**Protein content of human A2780 ovarian cancer cells carrying a 1q trisomy (1 to 300 of 7803)**

A2780 is a human ovarian cancer cell line, classed as endometrioid adenocarcinoma. The parental line carries an extra copy of the long arm of chromosome 1 (1q). Whole-cell lysates were digested and measured by label-free data-independent acquisition mass spectrometry.

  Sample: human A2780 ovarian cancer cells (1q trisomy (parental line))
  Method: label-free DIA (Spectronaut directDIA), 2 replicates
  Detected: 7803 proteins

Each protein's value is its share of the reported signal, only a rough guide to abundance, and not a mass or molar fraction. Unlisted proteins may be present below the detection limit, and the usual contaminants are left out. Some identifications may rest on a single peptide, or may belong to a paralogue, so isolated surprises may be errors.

Gene	Protein	Amount (ppm)
ACTB	Actin, cytoplasmic 1	16000
H2AC11/H2AC7/H2AC12/…	Histone H2A type 1	15000
EEF1A1	Elongation factor 1-alpha 1	11000
H3C15	Histone H3.2	9000
HSP90AB1	Heat shock protein HSP 90-beta	7600
H1-2	Histone H1.2	7300
H2BC18/H2BC9	Histone H2B type 2-F	6100
HNRNPC	Heterogeneous nuclear ribonucleoproteins C1/C2	5800
H4C1	Histone H4	5300
SND1	Staphylococcal nuclease domain-containing protein 1	4900
PFN1	Profilin-1	4700
LDHA	L-lactate dehydrogenase A chain	4700
TUBB4B	Tubulin beta-4B chain	4000
HNRNPA2B1	Heterogeneous nuclear ribonucleoproteins A2/B1	3900
HSPE1	10 kDa heat shock protein, mitochondrial	3500
ENO1	Alpha-enolase	3500
TUBA1A	Tubulin alpha-1A chain	3500
RPS27A	Ubiquitin-ribosomal protein eS31 fusion protein	3500
HNRNPK	Heterogeneous nuclear ribonucleoprotein K	3400
GAPDH	Glyceraldehyde-3-phosphate dehydrogenase	3400
HSPA8	Heat shock cognate 71 kDa protein	3400
LDHB	L-lactate dehydrogenase B chain	3300
HSPD1	60 kDa heat shock protein, mitochondrial	3200
NPM1	Nucleophosmin	3200
VIM	Vimentin	3100
PPIA	Peptidyl-prolyl cis-trans isomerase A	3100
RPS25	Small ribosomal subunit protein eS25	2900
HNRNPU	Heterogeneous nuclear ribonucleoprotein U	2800
NME2	Nucleoside diphosphate kinase B	2700
ATP5F1A	ATP synthase F(1) complex subunit alpha, mitochondrial	2600
NCL	Nucleolin	2500
EIF4A1	Eukaryotic initiation factor 4A-I	2500
PRDX6	Peroxiredoxin-6	2500
YWHAB	14-3-3 protein beta/alpha	2500
RPS13	Small ribosomal subunit protein uS15	2400
EEF2	Elongation factor 2	2400
PKM	Pyruvate kinase PKM	2300
PRDX1	Peroxiredoxin-1	2300
TPI1	Triosephosphate isomerase	2300
CFL1	Cofilin-1	2300
TUBB	Tubulin beta chain	2200
ATP5F1B	ATP synthase F(1) complex subunit beta, mitochondrial	2200
RPL18	Large ribosomal subunit protein eL18	2200
SLC25A5	ADP/ATP translocase 2	2100
HSPA9	Stress-70 protein, mitochondrial	2100
PGK1	Phosphoglycerate kinase 1	2000
RPS6	Small ribosomal subunit protein eS6	2000
RPL6	Large ribosomal subunit protein eL6	2000
PCBP2	Poly(rC)-binding protein 2	2000
MDH2	Malate dehydrogenase, mitochondrial	1900
ACTA2	Actin, aortic smooth muscle	1900
RAN	GTP-binding nuclear protein Ran	1900
RPS10	Small ribosomal subunit protein eS10	1900
RPS16	Small ribosomal subunit protein uS9	1800
RPS4X	Small ribosomal subunit protein eS4, X isoform	1800
SUGP2	SURP and G-patch domain-containing protein 2	1800
RPL13	Large ribosomal subunit protein eL13	1800
RPS3	Small ribosomal subunit protein uS3	1800
HNRNPA1	Heterogeneous nuclear ribonucleoprotein A1	1700
LRPPRC	Leucine-rich PPR motif-containing protein, mitochondrial	1700
CLTC	Clathrin heavy chain 1	1700
H1-5	Histone H1.5	1700
HNRNPM	Heterogeneous nuclear ribonucleoprotein M	1700
RPLP2	Large ribosomal subunit protein P2	1700
RPLP1	Large ribosomal subunit protein P1	1700
ACTG1	Actin, cytoplasmic 2	1700
ALDOA	Fructose-bisphosphate aldolase A	1600
RPL4	Large ribosomal subunit protein uL4	1600
PDIA3	Protein disulfide-isomerase A3	1600
HSP90AB2P	Putative heat shock protein HSP 90-beta 2	1600
MIF	Macrophage migration inhibitory factor	1600
CCT3	T-complex protein 1 subunit gamma	1600
TRAK1	Trafficking kinesin-binding protein 1	1600
RPS7	Small ribosomal subunit protein eS7	1600
EFTUD2	116 kDa U5 small nuclear ribonucleoprotein component	1600
TRIM28	Transcription intermediary factor 1-beta	1500
DHX9	ATP-dependent RNA helicase A	1500
SERPINH1	Serpin H1	1500
SRSF1	Serine/arginine-rich splicing factor 1	1500
RPL27A	Large ribosomal subunit protein uL15	1500
RPS8	Small ribosomal subunit protein eS8	1500
SLC25A3	Solute carrier family 25 member 3	1500
GLYR1	Cytokine-like nuclear factor N-PAC	1500
AHCY	Adenosylhomocysteinase	1500
RDX	Radixin	1500
RPS3A	Small ribosomal subunit protein eS1	1500
RPS2	Small ribosomal subunit protein uS5	1500
SFPQ	Splicing factor, proline- and glutamine-rich	1400
RPS18	Small ribosomal subunit protein uS13	1400
RPSA	Small ribosomal subunit protein uS2	1400
RPS9	Small ribosomal subunit protein uS4	1400
RPS20	Small ribosomal subunit protein uS10	1400
RPS15A	Small ribosomal subunit protein uS8	1400
RPS14	Small ribosomal subunit protein uS11	1400
RPL7	Large ribosomal subunit protein uL30	1400
RPL12	Large ribosomal subunit protein uL11	1400
RPL8	Large ribosomal subunit protein uL2	1400
PPIB	Peptidyl-prolyl cis-trans isomerase B	1300
TPM4	Tropomyosin alpha-4 chain	1300
TACC3	Transforming acidic coiled-coil-containing protein 3	1300
HNRNPH1	Heterogeneous nuclear ribonucleoprotein H	1300
ACTN1	Alpha-actinin-1	1300
EIF5A	Eukaryotic translation initiation factor 5A-1	1300
DDX39B	Spliceosome RNA helicase DDX39B	1300
FASN	Fatty acid synthase	1200
SRSF3	Serine/arginine-rich splicing factor 3	1200
ILF2	Interleukin enhancer-binding factor 2	1200
RPS19	Small ribosomal subunit protein eS19	1200
PRDX2	Peroxiredoxin-2	1200
HNRNPD	Heterogeneous nuclear ribonucleoprotein D0	1200
ARF3	ADP-ribosylation factor 3	1200
RPL31	Large ribosomal subunit protein eL31	1200
RTN4	Reticulon-4	1200
HSP90B1	Endoplasmin	1100
HSPA5	Endoplasmic reticulum chaperone BiP	1100
RACK1	Small ribosomal subunit protein RACK1	1100
YWHAZ	14-3-3 protein zeta/delta	1100
BUB1	Mitotic checkpoint serine/threonine-protein kinase BUB1	1100
KPNB1	Importin subunit beta-1	1100
DUT	Deoxyuridine 5'-triphosphate nucleotidohydrolase, mitochondrial	1100
RPL15	Large ribosomal subunit protein eL15	1100
RPL35	Large ribosomal subunit protein uL29	1100
SRSF2	Serine/arginine-rich splicing factor 2	1100
RPL27	Large ribosomal subunit protein eL27	1100
HAS1	Hyaluronan synthase 1	1100
POLA1	DNA polymerase alpha catalytic subunit	1100
RPL29	Large ribosomal subunit protein eL29	1100
HSPA4	Heat shock 70 kDa protein 4	1100
RPL19	Large ribosomal subunit protein eL19	1100
RPL22	Large ribosomal subunit protein eL22	1100
CALR	Calreticulin	1100
TAF15	TATA-binding protein-associated factor 2N	1100
NAP1L1	Nucleosome assembly protein 1-like 1	1100
CCT8	T-complex protein 1 subunit theta	1000
RPL23	Large ribosomal subunit protein uL14	1000
LMNB1	Lamin-B1	1000
HSP90AA1	Heat shock protein HSP 90-alpha	1000
EEF1G	Elongation factor 1-gamma	1000
CALM1/CALM2/CALM3	Calmodulin-1	1000
PABPC1	Polyadenylate-binding protein 1	1000
CCT7	T-complex protein 1 subunit eta	1000
RPLP0	Large ribosomal subunit protein uL10	1000
PDIA6	Protein disulfide-isomerase A6	1000
P4HB	Protein disulfide-isomerase	1000
RPL13A	Large ribosomal subunit protein uL13	1000
XRCC6	X-ray repair cross-complementing protein 6	1000
EEF1D	Elongation factor 1-delta	1000
RPL28	Large ribosomal subunit protein eL28	1000
SYNCRIP	Heterogeneous nuclear ribonucleoprotein Q	1000
PTGES3	Prostaglandin E synthase 3	1000
SERBP1	SERPINE1 mRNA-binding protein 1	1000
YWHAE	14-3-3 protein epsilon	1000
RPL35A	Large ribosomal subunit protein eL33	1000
CCT5	T-complex protein 1 subunit epsilon	990
RPL10A	Large ribosomal subunit protein uL1	990
RPS11	Small ribosomal subunit protein uS17	990
CCT2	T-complex protein 1 subunit beta	980
PHB2	Prohibitin-2	970
FUBP1	Far upstream element-binding protein 1	960
STMN1	Stathmin	960
PTMA	Prothymosin alpha	950
SYNE1	Nesprin-1	950
PGAM1	Phosphoglycerate mutase 1	950
H2BC11/H2BC3/H2BC21	Histone H2B type 1-J	930
CANX	Calnexin	930
EEF1B2	Elongation factor 1-beta	930
H1-4	Histone H1.4	930
SF3B2	Splicing factor 3B subunit 2	930
RPL17	Large ribosomal subunit protein uL22	920
PHB1	Prohibitin 1	920
ILF3	Interleukin enhancer-binding factor 3	920
RPL7A	Large ribosomal subunit protein eL8	920
C1QBP	Complement component 1 Q subcomponent-binding protein, mitochondrial	920
MSH6	DNA mismatch repair protein Msh6	910
PCBP1	Poly(rC)-binding protein 1	910
RPL30	Large ribosomal subunit protein eL30	910
CSE1L	Exportin-2	910
GSTP1	Glutathione S-transferase P	900
FAU	Ubiquitin-like FUBI-ribosomal protein eS30 fusion protein	890
VCP	Transitional endoplasmic reticulum ATPase	890
H1-3	Histone H1.3	890
PRKDC	DNA-dependent protein kinase catalytic subunit	890
DDX5	Probable ATP-dependent RNA helicase DDX5	890
RPS28	Small ribosomal subunit protein eS28	880
MATR3	Matrin-3	870
PARK7	Parkinson disease protein 7	870
TUBA4A	Tubulin alpha-4A chain	860
RPL36	Large ribosomal subunit protein eL36	860
RPS26	Small ribosomal subunit protein eS26	860
LRRC59	Leucine-rich repeat-containing protein 59	860
NES	Nestin	850
ELAVL1	ELAV-like protein 1	850
RPL14	Large ribosomal subunit protein eL14	850
RPL11	Large ribosomal subunit protein uL5	850
CCT6A	T-complex protein 1 subunit zeta	850
UBE2N	Ubiquitin-conjugating enzyme E2 N	840
NONO	Non-POU domain-containing octamer-binding protein	840
HMGA1	High mobility group protein HMG-I/HMG-Y	840
STIP1	Stress-induced-phosphoprotein 1	840
PSAT1	Phosphoserine aminotransferase	830
RPL3	Large ribosomal subunit protein uL3	830
MACROH2A1	Core histone macro-H2A.1	830
PA2G4	Proliferation-associated protein 2G4	830
RPL34	Large ribosomal subunit protein eL34	830
TCP1	T-complex protein 1 subunit alpha	830
AHSA1	Activator of 90 kDa heat shock protein ATPase homolog 1	830
RPS12	Small ribosomal subunit protein eS12	820
XRCC5	X-ray repair cross-complementing protein 5	820
SNRPD3	Small nuclear ribonucleoprotein Sm D3	820
MDH1	Malate dehydrogenase, cytoplasmic	820
VDAC1	Non-selective voltage-gated ion channel VDAC1	810
UBA1	Ubiquitin-like modifier-activating enzyme 1	810
FABP5	Fatty acid-binding protein 5	790
RAB22A	Ras-related protein Rab-22A	780
MT-CO2	Cytochrome c oxidase subunit 2	780
RPL23A	Large ribosomal subunit protein uL23	780
COX5A	Cytochrome c oxidase subunit 5A, mitochondrial	770
HADHB	Trifunctional enzyme subunit beta, mitochondrial	770
PRMT1	Protein arginine N-methyltransferase 1	770
RPL10	Large ribosomal subunit protein uL16	770
PTBP1	Polypyrimidine tract-binding protein 1	770
RPS21	Small ribosomal subunit protein eS21	760
NASP	Nuclear autoantigenic sperm protein	760
ALDOC	Fructose-bisphosphate aldolase C	760
CCT4	T-complex protein 1 subunit delta	760
DDX3X	ATP-dependent RNA helicase DDX3X	750
PPA1	Inorganic pyrophosphatase	750
RPL18A	Large ribosomal subunit protein eL20	750
RBMX	RNA-binding motif protein, X chromosome	740
RPS5	Small ribosomal subunit protein uS7	740
NME1	Nucleoside diphosphate kinase A	740
RPL24	Large ribosomal subunit protein eL24	730
DNAH14	Dynein axonemal heavy chain 14	730
MYH10	Myosin-10	730
ACTBL2	Beta-actin-like protein 2	730
SF3B1	Splicing factor 3B subunit 1	730
LGALS1	Galectin-1	720
CYP27A1	Sterol 26-hydroxylase, mitochondrial	720
ST13	Hsc70-interacting protein	720
RSU1	Ras suppressor protein 1	710
ANP32A	Acidic leucine-rich nuclear phosphoprotein 32 family member A	710
DDX21	Nucleolar RNA helicase 2	710
DDOST	Dolichyl-diphosphooligosaccharide--protein glycosyltransferase 48 kDa subunit	700
GOT2	Aspartate aminotransferase, mitochondrial	700
SHMT2	Serine hydroxymethyltransferase, mitochondrial	700
SRSF9	Serine/arginine-rich splicing factor 9	700
ATP5MG	ATP synthase F(0) complex subunit g, mitochondrial	700
EIF4G1	Eukaryotic translation initiation factor 4 gamma 1	690
SET	Protein SET	680
PRDX3	Thioredoxin-dependent peroxide reductase, mitochondrial	680
TXN	Thioredoxin	680
EIF4B	Eukaryotic translation initiation factor 4B	680
SRSF6	Serine/arginine-rich splicing factor 6	680
ARHGDIA	Rho GDP-dissociation inhibitor 1	670
RPL9	Large ribosomal subunit protein uL6	670
CLTA	Clathrin light chain A	670
MCM3	DNA replication licensing factor MCM3	670
KHSRP	Far upstream element-binding protein 2	670
HNRNPA3	Heterogeneous nuclear ribonucleoprotein A3	670
ACLY	ATP-citrate synthase	670
PGRMC1	Membrane-associated progesterone receptor component 1	660
GSTM2	Glutathione S-transferase Mu 2	660
RPL26	Large ribosomal subunit protein uL24	660
CLNS1A	Methylosome subunit pICln	660
VCL	Vinculin	660
KPNA2	Importin subunit alpha-1	660
EEF1A2	Elongation factor 1-alpha 2	660
ATP5F1D	ATP synthase F(1) complex subunit delta, mitochondrial	660
IPO5	Importin-5	660
RPS23	Small ribosomal subunit protein uS12	660
SRSF7	Serine/arginine-rich splicing factor 7	660
PEBP1	Phosphatidylethanolamine-binding protein 1	660
SRRM2	Serine/arginine repetitive matrix protein 2	650
UBE2V1	Ubiquitin-conjugating enzyme E2 variant 1	650
DDT	D-dopachrome decarboxylase	650
MARS1	Methionine--tRNA ligase, cytoplasmic	640
ELOB	Elongin-B	640
TMPO	Lamina-associated polypeptide 2, isoform alpha	640
GANAB	Neutral alpha-glucosidase AB	630
HNRNPDL	Heterogeneous nuclear ribonucleoprotein D-like	630
ALDH7A1	Alpha-aminoadipic semialdehyde dehydrogenase	630
GSTO1	Glutathione S-transferase omega-1	630
NUDC	Nuclear migration protein nudC	630
EIF3H	Eukaryotic translation initiation factor 3 subunit H	620
MAT2A	S-adenosylmethionine synthase isoform type-2	620
GDI2	Rab GDP dissociation inhibitor beta	620
SLC1A5	Neutral amino acid transporter B(0)	610
ATP1A1	Sodium/potassium-transporting ATPase subunit alpha-1	610
YWHAQ	14-3-3 protein theta	610
IARS1	Isoleucine--tRNA ligase, cytoplasmic	610
RBBP4	Histone-binding protein RBBP4	610
CAND1	Cullin-associated NEDD8-dissociated protein 1	610
GART	Trifunctional purine biosynthetic protein adenosine-3	600
DHX8	ATP-dependent RNA helicase DHX8	600
MAP4	Microtubule-associated protein 4	600
TOMM22	Mitochondrial import receptor subunit TOM22 homolog	600
ARF4	ADP-ribosylation factor 4	600
ANXA2	Annexin A2	600
EIF2S1	Eukaryotic translation initiation factor 2 subunit 1	600
DLAT	Dihydrolipoyllysine-residue acetyltransferase component of pyruvate dehydrogenase complex, mitochondrial	600

Core histones and the linker histone H1.2 are unusually prominent near the top, alongside actin, elongation factors, heterogeneous nuclear ribonucleoproteins and glycolytic enzymes. Vimentin is among the most abundant proteins, consistent with a line of mesenchymal character.